# Kidney proteome of mice with LPS-induced sepsis but no acute kidney injury (rows 1–374 of 5243)

Adult male C57BL/6 mice received a single intraperitoneal injection of bacterial lipopolysaccharide (LPS, 10 mg/kg) to model sepsis, and whole kidneys were collected 24 h later. The animals in this group kept normal renal function, judged by glomerular filtration rate, blood urea nitrogen and creatinine, so they represent sepsis without acute kidney injury.

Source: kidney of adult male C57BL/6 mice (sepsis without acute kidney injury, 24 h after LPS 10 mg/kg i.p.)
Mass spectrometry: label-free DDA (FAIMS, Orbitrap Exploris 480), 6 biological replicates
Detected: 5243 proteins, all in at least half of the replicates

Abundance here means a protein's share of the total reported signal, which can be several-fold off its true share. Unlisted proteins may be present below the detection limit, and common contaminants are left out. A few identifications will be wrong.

| symbol | name | amount (ppm) |
| --- | --- | --- |
| Hbb-b1 | Hemoglobin subunit beta-1 | 22000 |
| Alb | Albumin | 19000 |
| Hba | Hemoglobin subunit alpha | 18000 |
| Actg1 | Actin, cytoplasmic 2 | 17000 |
| Atp1a1 | Sodium/potassium-transporting ATPase subunit alpha-1 | 16000 |
| Atp5f1a | ATP synthase F(1) complex subunit alpha, mitochondrial | 16000 |
| Atp5f1b | ATP synthase F(1) complex catalytic subunit beta, mitochondrial | 13000 |
| Acsm2 | Acyl-coenzyme A synthetase ACSM2, mitochondrial | 12000 |
| Aldob | Fructose-bisphosphate aldolase B | 11000 |
| Slc25a5 | ADP/ATP translocase 2 | 8800 |
| Cat | Catalase | 8100 |
| Ass1 | Argininosuccinate synthase | 8100 |
| Lrp2 | Low-density lipoprotein receptor-related protein 2 | 7500 |
| Aco2 | Aconitate hydratase, mitochondrial | 7400 |
| Gapdh | Glyceraldehyde-3-phosphate dehydrogenase | 6600 |
| Mdh2 | Malate dehydrogenase, mitochondrial | 6200 |
| Idh2 | Isocitrate dehydrogenase [NADP], mitochondrial | 5500 |
| Aldh6a1 | Methylmalonate-semialdehyde/malonate-semialdehyde dehydrogenase [acylating], mitochondrial | 5500 |
| Mri1 | Methylthioribose-1-phosphate isomerase | 5500 |
| Hspd1 | 60 kDa heat shock protein, mitochondrial | 5300 |
| Pc | Pyruvate carboxylase, mitochondrial | 5000 |
| Acadm | Medium-chain specific acyl-CoA dehydrogenase, mitochondrial | 4600 |
| Ehhadh | Peroxisomal bifunctional enzyme | 4600 |
| Acat1 | Acetyl-CoA acetyltransferase, mitochondrial | 4500 |
| Sptan1 | Spectrin alpha chain, non-erythrocytic 1 | 4400 |
| Vdac1 | Non-selective voltage-gated ion channel VDAC1 | 4400 |
| Myh9 | Myosin-9 | 4400 |
| Slc27a2 | Long-chain fatty acid transport protein 2 | 4000 |
| Prdx1 | Peroxiredoxin-1 | 3900 |
| Tubb4b | Tubulin beta-4B chain | 3900 |
| Eno1 | Alpha-enolase | 3800 |
| Hspa8 | Heat shock cognate 71 kDa protein | 3800 |
| Ldhb | L-lactate dehydrogenase B chain | 3700 |
| Mdh1 | Malate dehydrogenase, cytoplasmic | 3600 |
| Tpi1 | Triosephosphate isomerase | 3600 |
| Aldh4a1 | Delta-1-pyrroline-5-carboxylate dehydrogenase, mitochondrial | 3500 |
| Ogdh | 2-oxoglutarate dehydrogenase complex component E1 | 3500 |
| Eef1a1 | Elongation factor 1-alpha 1 | 3300 |
| Mtco2 | Cytochrome c oxidase subunit 2 | 3300 |
| Cltc | Clathrin heavy chain 1 | 3300 |
| Acy3 | N-acyl-aromatic-L-amino acid amidohydrolase (carboxylate-forming) | 3300 |
| Sord | Sorbitol dehydrogenase | 3300 |
| Hsp90ab1 | Heat shock protein HSP 90-beta | 3200 |
| Sdha | Succinate dehydrogenase [ubiquinone] flavoprotein subunit, mitochondrial | 3200 |
| Sptbn1 | Spectrin beta chain, non-erythrocytic 1 | 3100 |
| Ppia | Peptidyl-prolyl cis-trans isomerase A | 3100 |
| Glud1 | Glutamate dehydrogenase 1, mitochondrial | 3100 |
| Pdzk1 | Na(+)/H(+) exchange regulatory cofactor NHE-RF3 | 3100 |
| Gstm1 | Glutathione S-transferase Mu 1 | 3100 |
| Pgk1 | Phosphoglycerate kinase 1 | 3000 |
| Etfb | Electron transfer flavoprotein subunit beta | 3000 |
| Uqcrc1 | Cytochrome b-c1 complex subunit 1, mitochondrial | 3000 |
| Selenbp1 | Methanethiol oxidase | 3000 |
| Akr1a1 | Aldo-keto reductase family 1 member A1 | 3000 |
| Mep1a | Meprin A subunit alpha | 2900 |
| Prdx5 | Peroxiredoxin-5, mitochondrial | 2900 |
| Actn4 | Alpha-actinin-4 | 2800 |
| Hadh | Hydroxyacyl-coenzyme A dehydrogenase, mitochondrial | 2800 |
| Got2 | Aspartate aminotransferase, mitochondrial | 2800 |
| Atp1b1 | Sodium/potassium-transporting ATPase subunit beta-1 | 2700 |
| Vil1 | Villin-1 | 2700 |
| Ldha | L-lactate dehydrogenase A chain | 2700 |
| Immt | MICOS complex subunit Mic60 | 2600 |
| Hspa9 | Stress-70 protein, mitochondrial | 2600 |
| Anpep | Aminopeptidase N | 2500 |
| Tuba1c | Tubulin alpha-1C chain | 2500 |
| Ndufs1 | NADH-ubiquinone oxidoreductase 75 kDa subunit, mitochondrial | 2500 |
| Ivd | Isovaleryl-CoA dehydrogenase, mitochondrial | 2500 |
| Tkt | Transketolase | 2500 |
| Aldh2 | Aldehyde dehydrogenase, mitochondrial | 2400 |
| Atp5pb | ATP synthase peripheral stalk subunit b, mitochondrial | 2400 |
| Uqcrc2 | Cytochrome b-c1 complex subunit 2, mitochondrial | 2400 |
| Cox4i1 | Cytochrome c oxidase subunit 4 isoform 1, mitochondrial | 2400 |
| H2bc3 | Histone H2B type 1-B | 2400 |
| Rida | 2-iminobutanoate/2-iminopropanoate deaminase | 2400 |
| Slc25a3 | Solute carrier family 25 member 3 | 2400 |
| Akr1c21 | Aldo-keto reductase family 1 member C21 | 2300 |
| Nudt19 | Acyl-coenzyme A diphosphatase NUDT19 | 2300 |
| Pipox | Peroxisomal sarcosine oxidase | 2300 |
| Ldhd | Probable D-lactate dehydrogenase, mitochondrial | 2300 |
| Plec | Plectin | 2300 |
| Acadl | Long-chain specific acyl-CoA dehydrogenase, mitochondrial | 2300 |
| Suclg2 | Succinate--CoA ligase [GDP-forming] subunit beta, mitochondrial | 2300 |
| Keg1 | Glycine N-acyltransferase-like protein Keg1 | 2300 |
| Ndufa4 | Cytochrome c oxidase subunit NDUFA4 | 2300 |
| Actc1 | Actin, alpha cardiac muscle 1 | 2300 |
| Acox1 | Peroxisomal acyl-coenzyme A oxidase 1 | 2300 |
| Ywhae | 14-3-3 protein epsilon | 2200 |
| Tf | Serotransferrin | 2200 |
| Sod1 | Superoxide dismutase [Cu-Zn] | 2200 |
| Idh1 | Isocitrate dehydrogenase [NADP] cytoplasmic | 2200 |
| Atp5f1c | ATP synthase F(1) complex subunit gamma, mitochondrial | 2200 |
| Atp6v1a | V-type proton ATPase catalytic subunit A | 2100 |
| Rdx | Radixin | 2100 |
| Hspa5 | Endoplasmic reticulum chaperone BiP | 2100 |
| Idh3a | Isocitrate dehydrogenase [NAD] subunit alpha, mitochondrial | 2000 |
| Etfa | Electron transfer flavoprotein subunit alpha, mitochondrial | 2000 |
| Aldoa | Fructose-bisphosphate aldolase A | 2000 |
| Hnrnpa2b1 | Heterogeneous nuclear ribonucleoproteins A2/B1 | 2000 |
| Sardh | Sarcosine dehydrogenase, mitochondrial | 2000 |
| Pdha1 | Pyruvate dehydrogenase E1 component subunit alpha, somatic form, mitochondrial | 2000 |
| Sdhb | Succinate dehydrogenase [ubiquinone] iron-sulfur subunit, mitochondrial | 2000 |
| Aldh9a1 | 4-trimethylaminobutyraldehyde dehydrogenase | 1900 |
| Atp5pd | ATP synthase peripheral stalk subunit d, mitochondrial | 1900 |
| Lap3 | Cytosol aminopeptidase | 1900 |
| Nme1 | Nucleoside diphosphate kinase A | 1900 |
| Nherf1 | Na(+)/H(+) exchange regulatory cofactor NHE-RF1 | 1900 |
| Uqcrfs1 | Cytochrome b-c1 complex subunit Rieske, mitochondrial | 1900 |
| Aldh1l1 | Cytosolic 10-formyltetrahydrofolate dehydrogenase | 1800 |
| Scp2 | Sterol carrier protein 2 | 1800 |
| Ahcy | Adenosylhomocysteinase | 1800 |
| Glyat | Glycine N-acyltransferase | 1800 |
| Hspe1 | 10 kDa heat shock protein, mitochondrial | 1700 |
| Sod2 | Superoxide dismutase [Mn], mitochondrial | 1700 |
| Calr | Calreticulin | 1700 |
| Cyp4b1 | Cytochrome P450 4B1 | 1700 |
| Eef2 | Elongation factor 2 | 1700 |
| Ggt1 | Glutathione hydrolase 1 proenzyme | 1700 |
| Chdh | Choline dehydrogenase, mitochondrial | 1700 |
| Ywhaz | 14-3-3 protein zeta/delta | 1700 |
| Oxct1 | Succinyl-CoA:3-ketoacid coenzyme A transferase 1, mitochondrial | 1700 |
| Sucla2 | Succinate--CoA ligase [ADP-forming] subunit beta, mitochondrial | 1700 |
| P4hb | Protein disulfide-isomerase | 1700 |
| Ca2 | Carbonic anhydrase 2 | 1700 |
| H2ac20 | Histone H2A type 2-C | 1700 |
| Ndrg1 | Protein NDRG1 | 1700 |
| Gatm | Glycine amidinotransferase, mitochondrial | 1600 |
| Inmt | Indolethylamine N-methyltransferase | 1600 |
| Hadha | Trifunctional enzyme subunit alpha, mitochondrial | 1600 |
| Pecr | Peroxisomal trans-2-enoyl-CoA reductase | 1600 |
| Cryz | Quinone oxidoreductase | 1600 |
| Cs | Citrate synthase, mitochondrial | 1600 |
| Dld | Dihydrolipoyl dehydrogenase, mitochondrial | 1600 |
| Tufm | Elongation factor Tu, mitochondrial | 1600 |
| Flnb | Filamin-B | 1500 |
| Fbp1 | Fructose-1,6-bisphosphatase 1 | 1500 |
| Adh1 | Alcohol dehydrogenase 1 | 1500 |
| Fh | Fumarate hydratase, mitochondrial | 1500 |
| Sult1d1 | Sulfotransferase 1 family member D1 | 1500 |
| Ccdc6 | Coiled-coil domain-containing protein 6 | 1500 |
| Hsp90b1 | Endoplasmin | 1500 |
| Pdia3 | Protein disulfide-isomerase A3 | 1500 |
| Suclg1 | Succinate--CoA ligase [ADP/GDP-forming] subunit alpha, mitochondrial | 1500 |
| Ezr | Ezrin | 1400 |
| Arhgap29 | Rho GTPase-activating protein 29 | 1400 |
| Tln1 | Talin-1 | 1400 |
| Pkm | Pyruvate kinase PKM | 1400 |
| Acadvl | Very long-chain specific acyl-CoA dehydrogenase, mitochondrial | 1400 |
| Myl6 | Myosin light polypeptide 6 | 1400 |
| Acaa2 | 3-ketoacyl-CoA thiolase, mitochondrial | 1400 |
| Dync1h1 | Cytoplasmic dynein 1 heavy chain 1 | 1400 |
| Atp5f1d | ATP synthase F(1) complex subunit delta, mitochondrial | 1400 |
| Atp5po | ATP synthase peripheral stalk subunit OSCP, mitochondrial | 1300 |
| Hspg2 | Basement membrane-specific heparan sulfate proteoglycan core protein | 1300 |
| Echs1 | Enoyl-CoA hydratase, mitochondrial | 1300 |
| Fah | Fumarylacetoacetase | 1300 |
| Crot | Peroxisomal carnitine O-octanoyltransferase | 1300 |
| Vdac2 | Non-selective voltage-gated ion channel VDAC2 | 1300 |
| Mthfd1 | C-1-tetrahydrofolate synthase, cytoplasmic | 1300 |
| Taldo1 | Transaldolase | 1300 |
| Gk | Glycerol kinase | 1200 |
| Pcca | Propionyl-CoA carboxylase alpha chain, mitochondrial | 1200 |
| Decr1 | 2,4-dienoyl-CoA reductase [(3E)-enoyl-CoA-producing], mitochondrial | 1200 |
| Aass | Alpha-aminoadipic semialdehyde synthase, mitochondrial | 1200 |
| Q91V76 | Ester hydrolase C11orf54 homolog | 1200 |
| Apoa1 | Apolipoprotein A-I | 1200 |
| Vcp | Transitional endoplasmic reticulum ATPase | 1200 |
| Mep1b | Meprin A subunit beta | 1200 |
| Acads | Short-chain specific acyl-CoA dehydrogenase, mitochondrial | 1200 |
| Atp6v1b2 | V-type proton ATPase subunit B, brain isoform | 1200 |
| Gdi2 | Rab GDP dissociation inhibitor beta | 1200 |
| Ndufv1 | NADH dehydrogenase [ubiquinone] flavoprotein 1, mitochondrial | 1200 |
| Vcl | Vinculin | 1200 |
| Calb1 | Calbindin | 1200 |
| Serpina1d | Alpha-1-antitrypsin 1-4 | 1200 |
| Gpx3 | Glutathione peroxidase 3 | 1200 |
| Uqcrb | Cytochrome b-c1 complex subunit 7 | 1200 |
| Lactb2 | Endoribonuclease LACTB2 | 1200 |
| Hadhb | Trifunctional enzyme subunit beta, mitochondrial | 1100 |
| Cox6a1 | Cytochrome c oxidase subunit 6A1, mitochondrial | 1100 |
| Aco1 | Cytoplasmic aconitate hydratase | 1100 |
| Gpd1 | Glycerol-3-phosphate dehydrogenase [NAD(+)], cytoplasmic | 1100 |
| Gpi | Glucose-6-phosphate isomerase | 1100 |
| Flna | Filamin-A | 1100 |
| Slc25a4 | ADP/ATP translocase 1 | 1100 |
| Akr7a2 | Aflatoxin B1 aldehyde reductase member 2 | 1100 |
| Etfdh | Electron transfer flavoprotein-ubiquinone oxidoreductase, mitochondrial | 1100 |
| Prdx3 | Thioredoxin-dependent peroxide reductase, mitochondrial | 1100 |
| Cubn | Cubilin | 1100 |
| Bphl | Serine hydrolase BPHL | 1100 |
| Lmna | Prelamin-A/C | 1100 |
| Gatd3 | Glutamine amidotransferase-like class 1 domain-containing protein 3, mitochondrial | 1100 |
| Cox5a | Cytochrome c oxidase subunit 5A, mitochondrial | 1100 |
| Pgam1 | Phosphoglycerate mutase 1 | 1100 |
| Asl | Argininosuccinate lyase | 1100 |
| Dlst | Dihydrolipoyllysine-residue succinyltransferase component of 2-oxoglutarate dehydrogenase complex, mitochondrial | 1100 |
| Ces1f | Carboxylesterase 1F | 1100 |
| Vim | Vimentin | 1000 |
| Pah | Phenylalanine-4-hydroxylase | 1000 |
| Mccc1 | Methylcrotonoyl-CoA carboxylase subunit alpha, mitochondrial | 1000 |
| Acss1 | Acetyl-coenzyme A synthetase 2-like, mitochondrial | 1000 |
| Acsl1 | Long-chain-fatty-acid--CoA ligase 1 | 1000 |
| Aifm1 | Apoptosis-inducing factor 1, mitochondrial | 1000 |
| Pebp1 | Phosphatidylethanolamine-binding protein 1 | 1000 |
| Dlat | Dihydrolipoyllysine-residue acetyltransferase component of pyruvate dehydrogenase complex, mitochondrial | 1000 |
| Pdhb | Pyruvate dehydrogenase E1 component subunit beta, mitochondrial | 1000 |
| Hsd17b4 | Peroxisomal multifunctional enzyme type 2 | 1000 |
| Hk1 | Hexokinase-1 | 1000 |
| Ugt1a7 | UDP-glucuronosyltransferase 1A7 | 990 |
| Ephx2 | Bifunctional epoxide hydrolase 2 | 980 |
| Hsp90aa1 | Heat shock protein HSP 90-alpha | 980 |
| Vwa8 | von Willebrand factor A domain-containing protein 8 | 970 |
| Dhrs4 | Dehydrogenase/reductase SDR family member 4 | 960 |
| Slc3a1 | Amino acid transporter heavy chain SLC3A1 | 960 |
| Lrpprc | Leucine-rich PPR motif-containing protein, mitochondrial | 940 |
| Ugt3a2 | UDP-glucuronosyltransferase 3A2 | 940 |
| Phb1 | Prohibitin 1 | 930 |
| Pzp | Pregnancy zone protein | 930 |
| Msn | Moesin | 920 |
| Cisd1 | CDGSH iron-sulfur domain-containing protein 1 | 920 |
| Cpt1a | Carnitine O-palmitoyltransferase 1, liver isoform | 920 |
| Ppib | Peptidyl-prolyl cis-trans isomerase B | 920 |
| Cpt2 | Carnitine O-palmitoyltransferase 2, mitochondrial | 920 |
| Tpm1 | Tropomyosin alpha-1 chain | 910 |
| Slc25a13 | Electrogenic aspartate/glutamate antiporter SLC25A13, mitochondrial | 910 |
| Atp6v1e1 | V-type proton ATPase subunit E 1 | 900 |
| Ak2 | Adenylate kinase 2, mitochondrial | 890 |
| Cryl1 | Lambda-crystallin homolog | 890 |
| C3 | Complement C3 | 880 |
| Ces2c | Acylcarnitine hydrolase | 880 |
| Tgm2 | Protein-glutamine gamma-glutamyltransferase 2 | 860 |
| Gpx1 | Glutathione peroxidase 1 | 860 |
| Anxa5 | Annexin A5 | 860 |
| Prdx6 | Peroxiredoxin-6 | 860 |
| Ndufs2 | NADH dehydrogenase [ubiquinone] iron-sulfur protein 2, mitochondrial | 850 |
| Cox6c | Cytochrome c oxidase subunit 6C | 840 |
| Hpx | Hemopexin | 830 |
| Ndufa10 | NADH dehydrogenase [ubiquinone] 1 alpha subcomplex subunit 10, mitochondrial | 830 |
| Abat | 4-aminobutyrate aminotransferase, mitochondrial | 830 |
| Shmt2 | Serine hydroxymethyltransferase, mitochondrial | 820 |
| Bpnt1 | 3'(2'),5'-bisphosphate nucleotidase 1 | 820 |
| Aldh7a1 | Alpha-aminoadipic semialdehyde dehydrogenase | 810 |
| Pck1 | Phosphoenolpyruvate carboxykinase, cytosolic [GTP] | 810 |
| Cox5b | Cytochrome c oxidase subunit 5B, mitochondrial | 800 |
| Myh10 | Myosin-10 | 800 |
| Cyb5b | Cytochrome b5 type B | 790 |
| Cox6b1 | Cytochrome c oxidase subunit 6B1 | 780 |
| Bdh1 | D-beta-hydroxybutyrate dehydrogenase, mitochondrial | 780 |
| Capg | Macrophage-capping protein | 770 |
| Ddt | D-dopachrome decarboxylase | 770 |
| Myo6 | Unconventional myosin-VI | 760 |
| Enpep | Glutamyl aminopeptidase | 760 |
| Abcd3 | ATP-binding cassette sub-family D member 3 | 760 |
| Tkfc | Triokinase/FMN cyclase | 760 |
| Rab14 | Ras-related protein Rab-14 | 760 |
| Phb2 | Prohibitin-2 | 740 |
| Me1 | NADP-dependent malic enzyme | 740 |
| Ndufa9 | NADH dehydrogenase [ubiquinone] 1 alpha subcomplex subunit 9, mitochondrial | 730 |
| Hgd | Homogentisate 1,2-dioxygenase | 730 |
| Cyc1 | Cytochrome c1, heme protein, mitochondrial | 730 |
| Hnrnpa3 | Heterogeneous nuclear ribonucleoprotein A3 | 730 |
| Dpep1 | Dipeptidase 1 | 720 |
| Cyb5a | Cytochrome b5 | 720 |
| Pccb | Propionyl-CoA carboxylase beta chain, mitochondrial | 710 |
| Ndufa13 | NADH dehydrogenase [ubiquinone] 1 alpha subcomplex subunit 13 | 710 |
| Cox7a2 | Cytochrome c oxidase subunit 7A2, mitochondrial | 710 |
| Ndufs3 | NADH dehydrogenase [ubiquinone] iron-sulfur protein 3, mitochondrial | 710 |
| Slc25a10 | Mitochondrial dicarboxylate carrier | 700 |
| Csad | Cysteine sulfinic acid decarboxylase | 700 |
| Slc12a1 | Solute carrier family 12 member 1 | 690 |
| Aadat | Kynurenine/alpha-aminoadipate aminotransferase, mitochondrial | 690 |
| Pter | N-acetyltaurine hydrolase | 690 |
| Cndp2 | Cytosolic non-specific dipeptidase | 690 |
| Serpina1a | Alpha-1-antitrypsin 1-1 | 690 |
| Rps4x | Small ribosomal subunit protein eS4 | 680 |
| Dbt | Lipoamide acyltransferase component of branched-chain alpha-keto acid dehydrogenase complex, mitochondrial | 680 |
| Slc4a4 | Electrogenic sodium bicarbonate cotransporter 1 | 680 |
| Slc25a11 | Mitochondrial 2-oxoglutarate/malate carrier protein | 680 |
| Hibadh | 3-hydroxyisobutyrate dehydrogenase, mitochondrial | 680 |
| Gcdh | Glutaryl-CoA dehydrogenase, mitochondrial | 670 |
| Txn | Thioredoxin | 670 |
| Esd | S-formylglutathione hydrolase | 670 |
| Mccc2 | Methylcrotonoyl-CoA carboxylase beta chain, mitochondrial | 670 |
| Ap1b1 | AP-1 complex subunit beta-1 | 660 |
| Cdh16 | Cadherin-16 | 660 |
| Atp6v1h | V-type proton ATPase subunit H | 660 |
| Tagln2 | Transgelin-2 | 650 |
| Acad11 | Acyl-CoA dehydrogenase family member 11 | 650 |
| Got1 | Aspartate aminotransferase, cytoplasmic | 650 |
| Cfl1 | Cofilin-1 | 650 |
| Chchd3 | MICOS complex subunit Mic19 | 650 |
| Eif4a1 | Eukaryotic initiation factor 4A-I | 640 |
| Por | NADPH--cytochrome P450 reductase | 640 |
| Acsm3 | Acyl-coenzyme A synthetase ACSM3, mitochondrial | 640 |
| Dbi | Acyl-CoA-binding protein | 640 |
| Prdx2 | Peroxiredoxin-2 | 630 |
| Cryzl2 | Quinone oxidoreductase-like protein 2 | 630 |
| Glg1 | Golgi apparatus protein 1 | 620 |
| Acad10 | Acyl-CoA dehydrogenase family member 10 | 620 |
| Eef1g | Elongation factor 1-gamma | 620 |
| Ak3 | GTP:AMP phosphotransferase AK3, mitochondrial | 620 |
| Isca2 | Iron-sulfur cluster assembly 2 homolog, mitochondrial | 620 |
| Aqp1 | Aquaporin-1 | 620 |
| Hnrnpk | Heterogeneous nuclear ribonucleoprotein K | 620 |
| Ak4 | Adenylate kinase 4, mitochondrial | 620 |
| Gnb1 | Guanine nucleotide-binding protein G(I)/G(S)/G(T) subunit beta-1 | 610 |
| Amacr | Alpha-methylacyl-CoA racemase | 610 |
| Cycs | Cytochrome c, somatic | 610 |
| Calm3 | Calmodulin-3 | 610 |
| Arhgap1 | Rho GTPase-activating protein 1 | 600 |
| Hnrnpm | Heterogeneous nuclear ribonucleoprotein M | 600 |
| Xylb | Xylulose kinase | 600 |
| Ndufs6 | NADH dehydrogenase [ubiquinone] iron-sulfur protein 6, mitochondrial | 600 |
| Cgnl1 | Cingulin-like protein 1 | 600 |
| Mtarc2 | Mitochondrial amidoxime reducing component 2 | 600 |
| Ndufa8 | NADH dehydrogenase [ubiquinone] 1 alpha subcomplex subunit 8 | 590 |
| Papss2 | Bifunctional 3'-phosphoadenosine 5'-phosphosulfate synthase 2 | 590 |
| Aldh8a1 | 2-aminomuconic semialdehyde dehydrogenase | 590 |
| Rack1 | Small ribosomal subunit protein RACK1 | 580 |
| Ndufv2 | NADH dehydrogenase [ubiquinone] flavoprotein 2, mitochondrial | 580 |
| Abhd14b | Putative protein-lysine deacylase ABHD14B | 580 |
| Atp2a2 | Sarcoplasmic/endoplasmic reticulum calcium ATPase 2 | 580 |
| Atp5mf | ATP synthase F(0) complex subunit f, mitochondrial | 580 |
| Pabpc1 | Polyadenylate-binding protein 1 | 580 |
| Canx | Calnexin | 580 |
| Atp5me | ATP synthase F(0) complex subunit e, mitochondrial | 580 |
| Ces1d | Carboxylesterase 1D | 570 |
| Pgm1 | Phosphoglucomutase-1 | 570 |
| Ech1 | Delta(3,5)-Delta(2,4)-dienoyl-CoA isomerase, mitochondrial | 570 |
| Rps27a | Ubiquitin-ribosomal protein eS31 fusion protein | 570 |
| Grhpr | Glyoxylate reductase/hydroxypyruvate reductase | 560 |
| H4c1 | Histone H4 | 560 |
| Pls1 | Plastin-1 | 550 |
| Bcat2 | Branched-chain-amino-acid aminotransferase, mitochondrial | 550 |
| Abcg2 | Broad substrate specificity ATP-binding cassette transporter ABCG2 | 550 |
| Trap1 | Heat shock protein 75 kDa, mitochondrial | 550 |
| Myh14 | Myosin-14 | 550 |
| Hnrnpu | Heterogeneous nuclear ribonucleoprotein U | 540 |
| Rpn1 | Dolichyl-diphosphooligosaccharide--protein glycosyltransferase subunit 1 | 540 |
| Dglucy | D-glutamate cyclase, mitochondrial | 540 |
| Gss | Glutathione synthetase | 540 |
| Sfxn1 | Sideroflexin-1 | 540 |
| Ndufa12 | NADH dehydrogenase [ubiquinone] 1 alpha subcomplex subunit 12 | 540 |
| Bdh2 | Dehydrogenase/reductase SDR family member 6 | 540 |
| Trim28 | Transcription intermediary factor 1-beta | 540 |
| Anxa6 | Annexin A6 | 540 |
| Eci2 | Enoyl-CoA delta isomerase 2 | 530 |
| Ppa2 | Inorganic pyrophosphatase 2, mitochondrial | 530 |
| Anxa2 | Annexin A2 | 530 |
| Clybl | Citramalyl-CoA lyase, mitochondrial | 530 |
| Ap2a2 | AP-2 complex subunit alpha-2 | 520 |
| Hint1 | Adenosine 5'-monophosphoramidase HINT1 | 520 |
| Acad8 | Isobutyryl-CoA dehydrogenase, mitochondrial | 520 |
| Ndufa7 | NADH dehydrogenase [ubiquinone] 1 alpha subcomplex subunit 7 | 520 |
| Atp6v0a4 | V-type proton ATPase 116 kDa subunit a 4 | 520 |
| Pdia4 | Protein disulfide-isomerase A4 | 510 |
| Idh3g | Isocitrate dehydrogenase [NAD] subunit gamma 1, mitochondrial | 510 |
| Khk | Ketohexokinase | 510 |
| Eci1 | Enoyl-CoA delta isomerase 1, mitochondrial | 510 |
| Wdr1 | WD repeat-containing protein 1 | 500 |
| Coq9 | Ubiquinone biosynthesis protein COQ9, mitochondrial | 500 |
| Hoga1 | 4-hydroxy-2-oxoglutarate aldolase, mitochondrial | 500 |
| Iars2 | Isoleucine--tRNA ligase, mitochondrial | 500 |
| Sqor | Sulfide:quinone oxidoreductase, mitochondrial | 500 |
| Uqcrh | Cytochrome b-c1 complex subunit 6, mitochondrial | 500 |
| Rab7a | Ras-related protein Rab-7a | 490 |
| Crat | Carnitine O-acetyltransferase | 490 |
| Rab11b | Ras-related protein Rab-11B | 490 |
| Acox2 | Peroxisomal acyl-coenzyme A oxidase 2 | 490 |
| Mpc2 | Mitochondrial pyruvate carrier 2 | 490 |
| Prpf8 | Pre-mRNA-processing-splicing factor 8 | 490 |
| Pbld1 | Phenazine biosynthesis-like domain-containing protein 1 | 480 |
| Fgb | Fibrinogen beta chain | 480 |
| Rps3 | Small ribosomal subunit protein uS3 | 480 |

Hemoglobin chains and albumin rank near the top because kidney tissue retains blood. Beyond these, the list is dominated by proximal tubule proteins such as megalin (Lrp2), aldolase B, the Na+/K+-ATPase alpha-1 subunit and Acsm2, together with mitochondrial enzymes of oxidative metabolism, consistent with the kidney's high energy demand.